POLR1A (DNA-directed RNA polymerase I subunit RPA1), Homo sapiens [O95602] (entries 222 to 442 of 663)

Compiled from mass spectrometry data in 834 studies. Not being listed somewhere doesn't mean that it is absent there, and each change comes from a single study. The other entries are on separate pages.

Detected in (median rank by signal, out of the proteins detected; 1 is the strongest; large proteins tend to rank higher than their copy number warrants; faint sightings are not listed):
• SW480 cells — #2100 of 6700 (8 studies, middle half 1500 to 2700)
• K562 cells — #2000 of 6200 (20 studies, middle half 1100 to 2300)
• DAOY cells — #2000 of 5900 (2 studies, 1600 to 2400)
• SEM cells — #2300 of 8100 (1 study)
• LS174T cells — #1800 of 4700 (2 studies, 1700 to 1800)
• NB4 cells — #1800 of 4900 (2 studies, 1400 to 2300)
• LNCaP AI cells — #2100 of 6700 (1 study)
• induced neurons — #2300 of 7600 (3 studies, 2200 to 4100)
• OE33 cells — #1800 of 4600 (2 studies, 1400 to 2100)
• SaOS-2 cells — #1900 of 5400 (2 studies)
• THP-1 cells — #1900 of 5100 (15 studies, middle half 1600 to 2300)
• Huh1 cells — #2000 of 5900 (2 studies, 650 to 3400)
• MCF7 and T47D cells — #2300 of 7400 (1 study)
• A549 cells (Homo sapiens with Severe acute respiratory syndrome coronavirus 2) — #1800 of 4500 (3 studies, 1700 to 1800)
• NCI-H292 cells — #2000 of 6000 (1 study)
• SKOV3-IP1 cells — #2100 of 6300 (1 study)
• neuroblastoma cells — #1600 of 3800 (1 study)
• HLE-B3 cells — #1800 of 4600 (1 study)
• HMy2.C1R cells — #2300 of 7700 (1 study)
• PC-3 cells — #2100 of 6400 (9 studies, middle half 1800 to 2800)
• retinal pigment epithelium — #2300 of 7100 (1 study)
• iPSC-derived macrophages — #2300 of 7200 (2 studies, 2000 to 2600)
• HBEC3-KT cells — #1800 of 4600 (1 study)
• lung — #2500 of 8800 (3 studies, 2000 to 2500)
• SK-BR-3 cells — #2000 of 5700 (2 studies, 700 to 3300)
• PANC-1 cells — #2300 of 7200 (4 studies, 290 to 2800)
• T-ALL cells — #2300 of 7500 (1 study)
• SW480 and SW620 cells — #1600 of 3700 (1 study)
• CD34+ bone marrow cells — #1700 of 4100 (1 study)
• skeletal muscle — #1900 of 5100 (1 study)
• prostate cancer cells — #2500 of 8400 (2 studies)
• MOLM-13 cells — #1900 of 4800 (4 studies, 1500 to 2300)
• MCF-7 cells — #2200 of 6400 (19 studies, middle half 1900 to 3000)
• diffuse intrinsic pontine glioma cells — #1700 of 3800 (1 study)
• A375 cells — #2200 of 6000 (12 studies, middle half 1500 to 2600)
• AML cells — #2100 of 5800 (4 studies, 420 to 2900)
• T-REx-293 cells — #2300 of 7100 (2 studies, 2200 to 2500)
• MOLT-4 cells — #2100 of 5600 (2 studies, 1700 to 2400)
• THP-1 cells (Homo sapiens with Semliki Forest virus) — #2000 of 4900 (1 study)
• bladder cancer cell lines — #2000 of 4900 (1 study)
• SW1463 cells — #2600 of 8600 (1 study)
• Huh7 cells — #2400 of 7400 (9 studies, middle half 1300 to 3100)
• HFFF2 cells — #2300 of 6700 (1 study)
• IMR-32 cells — #1600 of 3200 (1 study)
• foreskin fibroblasts — #2400 of 7200 (1 study)
• CD8+ CAR-T cells — #2300 of 6400 (1 study)
• MM.1S cells — #2200 of 5900 (7 studies, 410 to 3500)
• bone marrow stromal stem cells — #1700 of 3700 (1 study)
• HEL cells — #2100 of 5500 (1 study)
• N/TERT keratinocytes — #1900 of 4700 (1 study)
• cholangiocytes — #2500 of 7500 (1 study)
• SiHa cells (Homo sapiens with Human papillomavirus type 16) — #1800 of 3900 (1 study)
• Jurkat cells — #2300 of 6300 (16 studies, middle half 1600 to 2700)
• A1847 cells — #1900 of 4400 (1 study)
• H9 embryonic stem cells — #1900 of 4600 (1 study)
• 143B cells — #1900 of 4500 (1 study)
• HPNE cells — #2000 of 4900 (1 study)
• HT-29 cells — #2500 of 7500 (5 studies, 1500 to 3500)
• stem cell-derived cerebral organoids — #2200 of 5600 (1 study)
• MelJuSo cells — #2100 of 5000 (2 studies, 1900 to 2200)
• Hs 578T cells — #2200 of 5600 (2 studies, 2000 to 2400)
• Ramos cells — #2200 of 5500 (4 studies, 1400 to 3500)
• MEG-01 cells — #2500 of 7300 (2 studies, 2100 to 2900)
• lentoid bodies — #2700 of 8700 (1 study)
• DLD-1 cells — #1800 of 3800 (9 studies, middle half 1600 to 2200)
• neural stem cells — #2700 of 8400 (2 studies, 2400 to 3000)
• HCT-15 cells — #2200 of 5400 (1 study)
• LM3 cells — #2100 of 5300 (1 study)
• H1299 cells — #2600 of 7500 (2 studies, 2400 to 2700)
• U251 cells — #2400 of 6600 (2 studies, 2100 to 2700)
• CD4+ CAR-T cells — #2100 of 5100 (1 study)
• OV231 cells — #2500 of 7200 (1 study)
• iPSC-derived dopaminergic neurons — #2800 of 8800 (1 study)
• HT-1080 cells — #2100 of 5000 (5 studies, 770 to 2800)
• pluripotent stem cells — #2300 of 5600 (1 study)
• MKL-1 cells (Homo sapiens with Merkel cell polyomavirus) — #1900 of 3900 (1 study)
• OVCAR-3 cells — #2800 of 8700 (2 studies, 2100 to 3600)
• 1411H cells — #1400 of 2100 (1 study)
• MO3.13 cells — #1700 of 3200 (1 study)
• brain organoids (Homo sapiens with Oropouche virus) — #2200 of 5200 (1 study)
• iPSC-derived neural cells — #2800 of 8300 (1 study)
• A2780 cells — #2700 of 7600 (2 studies, 2400 to 3000)
• BT-549 cells — #2400 of 5900 (4 studies, 1900 to 2700)
• ChiPS4 cells — #1900 of 3900 (1 study)
• KM12C cells — #2500 of 6800 (1 study)
• mammary xenograft tumor (Homo sapiens with Mus musculus) — #2800 of 8100 (1 study)
• heart left ventricle — #2000 of 4000 (2 studies, 1000 to 2900)
• NCI-H23 cells — #2400 of 6100 (2 studies, 1700 to 3100)
• RPTEC/TERT1 cells — #2000 of 4000 (1 study)
• H460 cells — #2100 of 4800 (2 studies, 1800 to 2500)
• low-grade serous ovarian carcinoma cell lines — #2300 of 5500 (1 study)
• T cells — #2000 of 4200 (4 studies, 1800 to 3100)
• Flp-In 293 cells — #2800 of 7700 (1 study)
• DKFZ-BT40 cells — #2400 of 5600 (1 study)
• cancer-associated fibroblasts — #2600 of 6700 (2 studies, 1100 to 4100)
• BE(2)-C cells — #2300 of 5400 (2 studies, 1700 to 3000)
• MFM223 and MDA-MB-231 cells — #2600 of 6900 (1 study)
• SH-SY5Y cells — #2800 of 7500 (12 studies, middle half 2400 to 3200)
• dermal microvascular endothelial cells — #2600 of 6700 (2 studies, 2400 to 2800)
• lung microvascular endothelial cells — #2200 of 4600 (1 study)
• THP-1 macrophages — #2400 of 5500 (5 studies, 350 to 3400)
• DU145 cells — #2500 of 6200 (2 studies, 2400 to 2600)
• WPMY-1 cells — #1800 of 3100 (1 study)
• urothelial tumor cells — #2000 of 3700 (1 study)
• tonsil — #2300 of 5000 (1 study)
• placenta barrier model — #2700 of 7000 (1 study)
• HepG2 cells — #2600 of 6400 (18 studies, middle half 1700 to 3100)
• KM12SM cells — #2600 of 6700 (1 study)
• nasal mucosa — #2000 of 4000 (1 study)
• Caki-1 cells — #1900 of 3400 (1 study)
• NCH82 cells — #1700 of 2600 (1 study)
• NBL-S cells — #2100 of 3900 (1 study)
• BJ-5ta cells — #2700 of 6400 (1 study)
• brain endothelial cells — #3100 of 8500 (1 study)
• HUVEC — #2700 of 6500 (5 studies, 1500 to 3600)
• NLF cells — #2000 of 3600 (1 study)
• mammary epithelial and breast cancer cell lines — #2200 of 4300 (1 study)
• aortic endothelial cells — #3100 of 8600 (1 study)
• iPSC-derived neurons — #2900 of 7500 (4 studies, 2100 to 4300)
• iPS cells — #2200 of 4300 (3 studies, 1600 to 2700)
• MV4-11 cells — #2700 of 6300 (6 studies, 1800 to 3500)
• GSC456 glioblastoma stem cells — #2800 of 7000 (1 study)
• HepAD38 cells — #2200 of 4400 (1 study)
• HSMM-C3 cells — #2200 of 4100 (1 study)
• HPAF-II cells — #2400 of 4900 (1 study)
• iPSC-derived cardiac cells — #2800 of 6800 (1 study)
• A549-ACE2 cells (Homo sapiens with Severe acute respiratory syndrome-related coronavirus) — #2600 of 5700 (1 study)
• H1792 cells — #1800 of 2900 (1 study)
• mobilized peripheral blood CD34+ cells — #3100 of 8300 (1 study)
• NCI-H660 cells — #3300 of 9500 (1 study)
• breast — #2600 of 5900 (1 study)
• Ishikawa cells — #2800 of 6800 (1 study)
• VL-17A cells — #2700 of 6100 (1 study)
• MOLT-16 cells — #2000 of 3400 (1 study)
• CCRF-CEM cells — #2100 of 3600 (1 study)
• hepatic progenitor cells — #2000 of 3400 (1 study)
• A375R cells — #2600 of 5600 (1 study)
• CuFi-5 cells — #2100 of 3700 (1 study)
• synovial membrane — #2900 of 7000 (1 study)
• colon cancer cells — #2700 of 6100 (1 study)
• HEK293 Flp-In cells — #3200 of 8400 (1 study)
• leukemic stem/progenitor cells — #3100 of 7800 (1 study)
• UPMM3 cells — #2000 of 3200 (1 study)
• skin fibroblasts — #2300 of 4300 (2 studies, 1800 to 2900)
• intrahepatic cholangiocarcinoma cell lines — #1800 of 2700 (1 study)
• HMC3 cells — #3200 of 8100 (2 studies, 2700 to 3700)
• BT-474 cells — #2700 of 5800 (4 studies, 1100 to 3300)
• Expi293F cells — #2100 of 3400 (1 study)
• Burkitt lymphoma tumor — #2500 of 4900 (1 study)
• kidney endothelial cells — #3300 of 8500 (1 study)
• liver sinusoidal endothelial cells — #3000 of 6800 (1 study)
• colon organoids — #2700 of 5400 (2 studies, 1900 to 3400)
• imBMEP-A cells — #2200 of 3500 (1 study)
• SK-HEP-1 cells — #2200 of 3600 (1 study)
• UPMM2 cells — #2000 of 3000 (1 study)
• OKF6/TERT1 cells — #2400 of 4100 (1 study)
• iPSC-derived endothelial cells — #3000 of 6700 (1 study)
• PEER cells — #2100 of 3400 (1 study)
• umbilical vein endothelial cells — #2800 of 5900 (3 studies, 1500 to 3600)
• QBI-293 cells — #3100 of 7000 (1 study)
• glioma stem cells — #3400 of 8500 (2 studies, 3000 to 3800)
• Capan-2 cells — #2600 of 4900 (1 study)
• BxPC-3 cells — #2200 of 3400 (2 studies)
• lung endothelial cells — #3400 of 8500 (1 study)
• ACHN cells — #2200 of 3400 (1 study)
• iPSC-derived astrocytes — #3100 of 6800 (4 studies, 1600 to 3700)
• conventional CD4+ T cells — #2000 of 3000 (1 study)
• HEK293A cells — #2500 of 4400 (1 study)
• breast tumor — #2500 of 4600 (3 studies, 470 to 3000)
• endothelial cells — #2500 of 4300 (1 study)
• SK-N-SH cells (Homo sapiens with Severe acute respiratory syndrome coronavirus 2) — #2600 of 4600 (1 study)
• QH cells — #2200 of 3500 (1 study)
• P12-ICHIKAWA cells — #2200 of 3300 (1 study)
• iPSC-derived midbrain progenitor cells — #3100 of 6700 (1 study)
• naive T cells — #2800 of 5400 (1 study)
• granulosa cells — #2700 of 5200 (2 studies, 2000 to 3500)
• T47D cells — #2900 of 5700 (4 studies, 1400 to 3000)
• RCC4 cells — #3000 of 6300 (1 study)
• iPSC-derived cardioids — #2600 of 4600 (1 study)
• germinal vesicle oocytes — #3000 of 6000 (1 study)
• skin-derived mast cells — #2500 of 4100 (1 study)
• LPS141 cells — #3200 of 6600 (1 study)
• HFF-1 cells — #3300 of 7200 (2 studies, 2600 to 3900)
• hESC-derived organoids — #3300 of 7200 (1 study)
• EGI-1 cells — #3000 of 5800 (1 study)
• HFF-1 cells (Homo sapiens with Human betaherpesvirus 5) — #2800 of 5100 (1 study)
• IGROV1 cells — #2800 of 5200 (1 study)
• JHOC-5 cells — #3200 of 6900 (2 studies, 2700 to 3700)
• esophagus — #3000 of 5800 (3 studies, 1400 to 3200)
• C-28/I2 cells — #2400 of 3800 (1 study)
• AGS cells — #3100 of 6400 (2 studies, 2800 to 3400)
• SK-OV-3 cells — #2400 of 3900 (1 study)
• trophoblast stem cells — #2800 of 5200 (2 studies, 2200 to 3500)
• LGG275 astrocytoma cells — #2900 of 5300 (1 study)
• HSC-6 cells — #2200 of 3200 (1 study)
• endometrium — #2500 of 4000 (1 study)
• induced hepatocytes — #3000 of 5900 (1 study)
• NCI-H2030 cells — #3000 of 5600 (2 studies, 2900 to 3100)
• AMO-1 cells — #2900 of 5300 (1 study)
• metastatic pancreatic ductal adenocarcinoma tumor — #3400 of 7000 (1 study)
• MUTZ-3 cells — #2600 of 4200 (1 study)
• choroid plexus organoids — #3200 of 6300 (1 study)
• liver endothelial cells — #3700 of 8400 (1 study)
• pancreatic neuroendocrine neoplasm — #3400 of 7000 (1 study)
• H4 neuroglioma cells — #2400 of 3500 (1 study)
• cardiac endothelial cells — #3700 of 8400 (1 study)
• ovarian tumor — #3500 of 7300 (3 studies, 2900 to 5400)
• iPSC-derived astrocytes (Homo sapiens with JC polyomavirus) — #3600 of 7600 (1 study)
• pancreatic stellate cells — #2700 of 4200 (1 study)
• colon — #3100 of 5600 (2 studies)
• iPSC-derived cardiomyocyte differentiation culture — #2700 of 4400 (1 study)
• tumor — #3300 of 6200 (1 study)
• keratinocytes — #2700 of 4300 (3 studies, 1800 to 3000)
• pericytes — #3400 of 6500 (1 study)
• patient-derived tumoroids — #3400 of 6600 (1 study)
• monocyte-derived macrophages — #3400 of 6300 (2 studies, 3100 to 3600)
• pericytes (Homo sapiens with Severe acute respiratory syndrome coronavirus 2) — #3400 of 6500 (1 study)
• limbal epithelial stem cells — #2700 of 4100 (1 study)
• pericytes (Homo sapiens with Human immunodeficiency virus 1 with Severe acute respiratory syndrome coronavirus 2) — #3400 of 6500 (1 study)
• brain microvascular endothelial cells — #3100 of 5100 (4 studies, 1100 to 3300)
• blood outgrowth endothelial cells — #3900 of 8300 (1 study)